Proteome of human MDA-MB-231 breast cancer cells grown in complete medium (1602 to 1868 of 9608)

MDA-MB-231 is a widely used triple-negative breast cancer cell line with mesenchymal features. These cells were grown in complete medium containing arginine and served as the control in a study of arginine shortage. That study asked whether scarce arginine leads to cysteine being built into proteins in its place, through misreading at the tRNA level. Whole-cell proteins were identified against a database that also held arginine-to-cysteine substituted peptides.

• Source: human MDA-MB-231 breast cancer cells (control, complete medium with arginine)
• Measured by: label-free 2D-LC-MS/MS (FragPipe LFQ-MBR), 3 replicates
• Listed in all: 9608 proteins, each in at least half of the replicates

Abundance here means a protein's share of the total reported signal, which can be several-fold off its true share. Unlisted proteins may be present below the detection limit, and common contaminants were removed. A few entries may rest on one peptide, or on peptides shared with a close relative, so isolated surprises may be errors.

AARSD1 (Alanyl-tRNA editing protein Aarsd1): 79 ppm; ENST00000330836.5: 79 ppm; IDH3B (Isocitrate dehydrogenase [NAD] subunit beta, mitochondrial): 79 ppm; CFL2 (Cofilin-2): 79 ppm; MYG1 (MYG1 exonuclease): 79 ppm; SLC7A1 (High affinity cationic amino acid transporter 1): 79 ppm; HERC4 (Probable E3 ubiquitin-protein ligase HERC4): 79 ppm; EDC4 (Enhancer of mRNA-decapping protein 4): 79 ppm; PMPCB (Mitochondrial-processing peptidase subunit beta): 79 ppm; ENST00000423462.2: 79 ppm; LGALS3BP (Galectin-3-binding protein): 78 ppm; ACTA1 (Actin, alpha skeletal muscle): 78 ppm.
PFKL (ATP-dependent 6-phosphofructokinase, liver type): 78 ppm; CREB1 (Cyclic AMP-responsive element-binding protein 1): 78 ppm; ATP6V1E1 (V-type proton ATPase subunit E 1): 78 ppm; NPTN (Neuroplastin): 78 ppm; NUDT2 (Bis(5'-nucleosyl)-tetraphosphatase [asymmetrical]): 78 ppm; ENST00000252622.10: 78 ppm; RBMS2 (RNA-binding motif, single-stranded-interacting protein 2): 78 ppm; CHPF (Chondroitin sulfate synthase 2): 78 ppm; SYMPK (Symplekin): 78 ppm; PAPSS1 (Bifunctional 3'-phosphoadenosine 5'-phosphosulfate synthase 1): 78 ppm; FLOT1 (Flotillin-1): 78 ppm; GEMIN5 (Gem-associated protein 5): 78 ppm.
DCPS (m7GpppX diphosphatase): 78 ppm; ARL2 (ADP-ribosylation factor-like protein 2): 78 ppm; ACY1 (Aminoacylase-1): 77 ppm; RAE1 (mRNA export factor RAE1): 77 ppm; EXOSC7 (Exosome complex component RRP42): 77 ppm; AHCYL1 (S-adenosylhomocysteine hydrolase-like protein 1): 77 ppm; PNKP (Bifunctional polynucleotide phosphatase/kinase): 77 ppm; USP39 (Ubiquitin carboxyl-terminal hydrolase 39): 77 ppm; ARL6IP5 (PRA1 family protein 3): 77 ppm; SMNDC1 (Survival of motor neuron-related-splicing factor 30): 77 ppm; TMEM214 (Transmembrane protein 214): 77 ppm; ENST00000355272.6: 77 ppm.
LARP4B (La-related protein 4B): 77 ppm; PDCD11 (Protein RRP5 homolog): 77 ppm; PYM1 (Partner of Y14 and mago): 77 ppm; MIX23 (Protein MIX23): 77 ppm; ACAD9 (Complex I assembly factor ACAD9, mitochondrial): 77 ppm; CAB39 (Calcium-binding protein 39): 76 ppm; EIF2B2 (Translation initiation factor eIF2B subunit beta): 76 ppm; MRPS6 (Small ribosomal subunit protein bS6m): 76 ppm; SCFD1 (Sec1 family domain-containing protein 1): 76 ppm; MAPK14 (Mitogen-activated protein kinase 14): 76 ppm; HLA-B (HLA class I histocompatibility antigen, B alpha chain): 76 ppm; NCLN (BOS complex subunit NCLN): 76 ppm.
TMED10 (Transmembrane emp24 domain-containing protein 10): 76 ppm; ENST00000394906.2: 76 ppm; AXL (Tyrosine-protein kinase receptor UFO): 76 ppm; DYSF (Dysferlin): 76 ppm; GNA11 (Guanine nucleotide-binding protein subunit alpha-11): 76 ppm; ATG3 (Ubiquitin-like-conjugating enzyme ATG3): 76 ppm; GTF2F1 (General transcription factor IIF subunit 1): 76 ppm; DDX54 (ATP-dependent RNA helicase DDX54): 75 ppm; ENST00000293677.6: 75 ppm; ENY2 (Transcription and mRNA export factor ENY2): 75 ppm; MAN2A1 (Alpha-mannosidase 2): 75 ppm; TRA2A (Transformer-2 protein homolog alpha): 75 ppm.
ATOX1 (Copper transport protein ATOX1): 75 ppm; NOL6 (Nucleolar protein 6): 75 ppm; HDAC2 (Histone deacetylase 2): 75 ppm; LPXN (Leupaxin): 75 ppm; STX7 (Syntaxin-7): 75 ppm; PPAT (Amidophosphoribosyltransferase): 75 ppm; MTX1 (Metaxin-1): 75 ppm; STAM (Signal transducing adapter molecule 1): 75 ppm; GLS (Glutaminase kidney isoform, mitochondrial): 74 ppm; ECI2 (Enoyl-CoA delta isomerase 2): 74 ppm; MRPS18B (Small ribosomal subunit protein mS40): 74 ppm; NOL7 (U3 small nucleolar RNA-associated protein NOL7): 74 ppm.
PTCD3 (Small ribosomal subunit protein mS39): 74 ppm; VPS4B (Vacuolar protein sorting-associated protein 4B): 74 ppm; HIBADH (3-hydroxyisobutyrate dehydrogenase, mitochondrial): 74 ppm; SNAP23 (Synaptosomal-associated protein 23): 74 ppm; HEXB (Beta-hexosaminidase subunit beta): 74 ppm; CRK (Adapter molecule crk): 74 ppm; WDR3 (WD repeat-containing protein 3): 74 ppm; CIAO1 (Probable cytosolic iron-sulfur protein assembly protein CIAO1): 74 ppm; NCBP2 (Nuclear cap-binding protein subunit 2): 74 ppm; SUCLA2 (Succinate--CoA ligase [ADP-forming] subunit beta, mitochondrial): 73 ppm; KRR1 (KRR1 small subunit processome component homolog): 73 ppm; CEP290 (Centrosomal protein of 290 kDa): 73 ppm.
EXOSC2 (Exosome complex component RRP4): 73 ppm; AK4 (Adenylate kinase 4, mitochondrial): 73 ppm; ELP1 (Elongator complex protein 1): 73 ppm; NUP54 (Nucleoporin p54): 73 ppm; NDUFA9 (NADH dehydrogenase [ubiquinone] 1 alpha subcomplex subunit 9, mitochondrial): 73 ppm; ZC3HAV1 (Zinc finger CCCH-type antiviral protein 1): 73 ppm; AFDN (Afadin): 73 ppm; RAD50 (DNA repair protein RAD50): 73 ppm; UBXN4 (UBX domain-containing protein 4): 73 ppm; ARFIP2 (Arfaptin-2): 73 ppm; GNS (N-acetylglucosamine-6-sulfatase): 73 ppm; MRPS5 (Small ribosomal subunit protein uS5m): 73 ppm.
ENST00000538975.1: 73 ppm; KIFBP (KIF-binding protein): 73 ppm; DNAJC3 (DnaJ homolog subfamily C member 3): 73 ppm; RCN2 (Reticulocalbin-2): 73 ppm; ENST00000252576.5: 73 ppm; RPAP1 (RNA polymerase II-associated protein 1): 72 ppm; UBTF (Nucleolar transcription factor 1): 72 ppm; NENF (Neudesin): 72 ppm; UCK2 (Uridine-cytidine kinase 2): 72 ppm; THBD (Thrombomodulin): 72 ppm; POLDIP3 (Polymerase delta-interacting protein 3): 72 ppm; CTNNBL1 (Beta-catenin-like protein 1): 72 ppm.
RBM4 (RNA-binding protein 4): 72 ppm; SEC63 (Translocation protein SEC63 homolog): 72 ppm; EPHX1 (Epoxide hydrolase 1): 72 ppm; CCDC6 (Coiled-coil domain-containing protein 6): 72 ppm; PYCR3 (Pyrroline-5-carboxylate reductase 3): 72 ppm; MTHFD1L (Monofunctional C1-tetrahydrofolate synthase, mitochondrial): 72 ppm; CHMP2A (Charged multivesicular body protein 2a): 72 ppm; PRKAR1A (cAMP-dependent protein kinase type I-alpha regulatory subunit): 72 ppm; KGD4 (Alpha-ketoglutarate dehydrogenase component 4): 72 ppm; ENST00000506538.2: 72 ppm; SUPT5H (Transcription elongation factor SPT5): 72 ppm; NUP107 (Nuclear pore complex protein Nup107): 71 ppm.
ENST00000344824.6: 71 ppm; CPOX (Oxygen-dependent coproporphyrinogen-III oxidase, mitochondrial): 71 ppm; GYG1 (Glycogenin-1): 71 ppm; LIMS1 (LIM and senescent cell antigen-like-containing domain protein 1): 71 ppm; PMPCA (Mitochondrial-processing peptidase subunit alpha): 71 ppm; SLC38A1 (Sodium-coupled neutral amino acid symporter 1): 71 ppm; HAT1 (Histone acetyltransferase type B catalytic subunit): 71 ppm; SNW1 (SNW domain-containing protein 1): 71 ppm; ELAC2 (Zinc phosphodiesterase ELAC protein 2): 71 ppm; WDR18 (WD repeat-containing protein 18): 71 ppm; GSDME (Gasdermin-E): 71 ppm; LNPEP (Leucyl-cystinyl aminopeptidase): 70 ppm.
RRP1 (Ribosomal RNA processing protein 1 homolog A): 70 ppm; DNAJB6 (DnaJ homolog subfamily B member 6): 70 ppm; DNMT1 (DNA (cytosine-5)-methyltransferase 1): 70 ppm; PREP (Prolyl endopeptidase): 70 ppm; LLPH (Protein LLP homolog): 70 ppm; XPO5 (Exportin-5): 70 ppm; MRPL24 (Large ribosomal subunit protein uL24m): 70 ppm; HDHD5 (Haloacid dehalogenase-like hydrolase domain-containing 5): 70 ppm; CFDP1 (Craniofacial development protein 1): 70 ppm; FZD6 (Frizzled-6): 70 ppm; RER1 (Protein RER1): 70 ppm; MOB1B (MOB kinase activator 1B): 70 ppm.
MPDU1 (Mannose-P-dolichol utilization defect 1 protein): 70 ppm; VPS28 (Vacuolar protein sorting-associated protein 28 homolog): 70 ppm; MRPL38 (Large ribosomal subunit protein mL38): 70 ppm; MMS19 (MMS19 nucleotide excision repair protein homolog): 70 ppm; EIF2B5 (Translation initiation factor eIF2B subunit epsilon): 70 ppm; AP3S1 (AP-3 complex subunit sigma-1): 70 ppm; UROD (Uroporphyrinogen decarboxylase): 70 ppm; PSMB8 (Proteasome subunit beta type-8): 70 ppm; RFTN1 (Raftlin): 69 ppm; MICOS10 (MICOS complex subunit MIC10): 69 ppm; POTEI (POTE ankyrin domain family member I): 69 ppm; ZNRD2 (Protein ZNRD2): 69 ppm.
MDC1 (Mediator of DNA damage checkpoint protein 1): 69 ppm; USP9X (Ubiquitin carboxyl-terminal hydrolase 9X): 69 ppm; PDE12 (2',5'-phosphodiesterase 12): 69 ppm; LDLR (Low-density lipoprotein receptor): 69 ppm; MSH2 (DNA mismatch repair protein Msh2): 69 ppm; SMARCC1 (SWI/SNF complex subunit SMARCC1): 69 ppm; DDX50 (ATP-dependent RNA helicase DDX50): 69 ppm; CEP170 (Centrosomal protein of 170 kDa): 69 ppm; RPL37A (Large ribosomal subunit protein eL43): 69 ppm; UQCRQ (Cytochrome b-c1 complex subunit 8): 69 ppm; DAP3 (Small ribosomal subunit protein mS29): 69 ppm; MAD2L1 (Mitotic spindle assembly checkpoint protein MAD2A): 69 ppm.
FAH (Fumarylacetoacetase): 69 ppm; PPP6C (Serine/threonine-protein phosphatase 6 catalytic subunit): 69 ppm; NT5C (5'(3')-deoxyribonucleotidase, cytosolic type): 69 ppm; PQBP1 (Polyglutamine-binding protein 1): 68 ppm; OSBP (Oxysterol-binding protein 1): 68 ppm; PPP1R18 (Phostensin): 68 ppm; ENST00000541471.1: 68 ppm; UFC1 (Ubiquitin-fold modifier-conjugating enzyme 1): 68 ppm; SUN2 (SUN domain-containing protein 2): 68 ppm; SON (Protein SON): 68 ppm; YAP1 (Transcriptional coactivator YAP1): 68 ppm; DBNL (Drebrin-like protein): 68 ppm.
GSTP1 (Glutathione S-transferase P): 68 ppm; NAA25 (N-alpha-acetyltransferase 25, NatB auxiliary subunit): 68 ppm; MRPS35 (Small ribosomal subunit protein mS35): 68 ppm; ENST00000263012.6: 68 ppm; SRSF11 (Serine/arginine-rich splicing factor 11): 68 ppm; TBL1XR1 (F-box-like/WD repeat-containing protein TBL1XR1): 68 ppm; PAIP1 (Polyadenylate-binding protein-interacting protein 1): 68 ppm; STAMBP (STAM-binding protein): 68 ppm; NT5C2 (Cytosolic purine 5'-nucleotidase): 68 ppm; AP2S1 (AP-2 complex subunit sigma): 68 ppm; NPM3 (Nucleoplasmin-3): 68 ppm; WDR75 (WD repeat-containing protein 75): 68 ppm.
RAD21 (Double-strand-break repair protein rad21 homolog): 68 ppm; GFPT2 (Glutamine--fructose-6-phosphate aminotransferase [isomerizing] 2): 67 ppm; ENST00000346152.4: 67 ppm; SF3B4 (Splicing factor 3B subunit 4): 67 ppm; NDUFS8 (NADH dehydrogenase [ubiquinone] iron-sulfur protein 8, mitochondrial): 67 ppm; TRMT6 (tRNA (adenine(58)-N(1))-methyltransferase non-catalytic subunit TRM6): 67 ppm; NUP35 (Nucleoporin NUP35): 67 ppm; COPS7A (COP9 signalosome complex subunit 7a): 67 ppm; HEXIM1 (Protein HEXIM1): 67 ppm; NUP37 (Nucleoporin Nup37): 67 ppm; HEATR1 (HEAT repeat-containing protein 1): 67 ppm; RAP1GDS1 (Rap1 GTPase-GDP dissociation stimulator 1): 67 ppm.
FNBP1 (Formin-binding protein 1): 67 ppm; DHX30 (ATP-dependent RNA helicase DHX30): 67 ppm; ENST00000217315.5: 67 ppm; NUDT4 (Diphosphoinositol polyphosphate phosphohydrolase 2): 67 ppm; TMED5 (Transmembrane emp24 domain-containing protein 5): 67 ppm; CSTF2 (Cleavage stimulation factor subunit 2): 67 ppm; ABI1 (Abl interactor 1): 67 ppm; SPCS3 (Signal peptidase complex subunit 3): 67 ppm; GET3 (ATPase GET3): 66 ppm; EXOSC10 (Exosome complex component 10): 66 ppm; CDK11B (Cyclin-dependent kinase 11B): 66 ppm; POLR1G (DNA-directed RNA polymerase I subunit RPA34): 66 ppm.
SMCHD1 (Structural maintenance of chromosomes flexible hinge domain-containing protein 1): 66 ppm; PITHD1 (PITH domain-containing protein 1): 66 ppm; DCK (Deoxycytidine kinase): 66 ppm; ENST00000453489.2: 66 ppm; EXOSC9 (Exosome complex component RRP45): 66 ppm; PURA (Transcriptional activator protein Pur-alpha): 66 ppm; MRPS26 (Small ribosomal subunit protein mS26): 66 ppm; PLCB3 (1-phosphatidylinositol 4,5-bisphosphate phosphodiesterase beta-3): 66 ppm; SH3GLB1 (Endophilin-B1): 66 ppm; ITPR3 (Inositol 1,4,5-trisphosphate-gated calcium channel ITPR3): 66 ppm; SPCS2 (Signal peptidase complex subunit 2): 66 ppm; POP1 (Ribonucleases P/MRP protein subunit POP1): 66 ppm.
CERS2 (Ceramide synthase 2): 66 ppm; ATP6V1C1 (V-type proton ATPase subunit C 1): 66 ppm; DRG2 (Developmentally-regulated GTP-binding protein 2): 66 ppm; CDC5L (Cell division cycle 5-like protein): 66 ppm; CAPZA2 (F-actin-capping protein subunit alpha-2): 66 ppm; EXOSC8 (Exosome complex component RRP43): 66 ppm; NLE1 (Notchless protein homolog 1): 66 ppm; ROCK2 (Rho-associated protein kinase 2): 66 ppm; IL18R1 (Interleukin-18 receptor 1): 65 ppm; CISD2 (CDGSH iron-sulfur domain-containing protein 2): 65 ppm; PTGR1 (Prostaglandin reductase 1): 65 ppm; FKBP2 (Peptidyl-prolyl cis-trans isomerase FKBP2): 65 ppm.
MYO6 (Unconventional myosin-VI): 65 ppm; RPIA (Ribose-5-phosphate isomerase): 65 ppm; POLR2E (DNA-directed RNA polymerases I, II, and III subunit RPABC1): 65 ppm; MAVS (Mitochondrial antiviral-signaling protein): 65 ppm; RFC3 (Replication factor C subunit 3): 65 ppm; SART1 (U4/U6.U5 tri-snRNP-associated protein 1): 65 ppm; TIMM50 (Mitochondrial import inner membrane translocase subunit TIM50): 65 ppm; IRF2BP2 (Interferon regulatory factor 2-binding protein 2): 65 ppm; FHL1 (Four and a half LIM domains protein 1): 65 ppm; EIF2B3 (Translation initiation factor eIF2B subunit gamma): 65 ppm; CHMP3 (Charged multivesicular body protein 3): 65 ppm; TP53RK (EKC/KEOPS complex subunit TP53RK): 65 ppm.
GADD45GIP1 (Large ribosomal subunit protein mL64): 65 ppm; CTSL (Procathepsin L): 65 ppm; PLOD2 (Procollagen-lysine,2-oxoglutarate 5-dioxygenase 2): 65 ppm; NUP62 (Nuclear pore glycoprotein p62): 65 ppm; DDX56 (Probable ATP-dependent RNA helicase DDX56): 65 ppm; UMPS (Uridine 5'-monophosphate synthase): 65 ppm; TMEM123 (Porimin): 64 ppm; MTX2 (Metaxin-2): 64 ppm; NAPG (Gamma-soluble NSF attachment protein): 64 ppm; UFL1 (E3 UFM1-protein ligase 1): 64 ppm; RNF40 (E3 ubiquitin-protein ligase BRE1B): 64 ppm; WASL (Actin nucleation-promoting factor WASL): 64 ppm.
SURF6 (Surfeit locus protein 6): 64 ppm; IDH2 (Isocitrate dehydrogenase [NADP], mitochondrial): 64 ppm; ENST00000246015.4: 64 ppm.